valS – Valine--tRNA ligase in Zymomonas mobilis [Q5NLA8]

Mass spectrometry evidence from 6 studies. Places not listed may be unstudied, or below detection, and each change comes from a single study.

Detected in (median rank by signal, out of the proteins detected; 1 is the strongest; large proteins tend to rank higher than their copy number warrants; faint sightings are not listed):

• cultured cells: #140 of 1500 (6 studies, 110 to 170)

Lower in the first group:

• extracellular fraction (culture supernatant) of Zymomonas mobilis ZM4 expressing Caulobacter crescentus glycosyl hydrolase GH3 | cellobiose-adapted growth vs glucose growth | 2.1x (n=3)
• extracellular fraction (culture supernatant) of Zymomonas mobilis ZM4 expressing Caulobacter crescentus glycosyl hydrolase GH3 | sucrose-adapted growth vs glucose growth | 2x (n=3)
• Zymomonas mobilis ZM4 cultures grown anaerobically | 0.15 M isobutanol vs untreated minimal medium | 1.5x (n=4)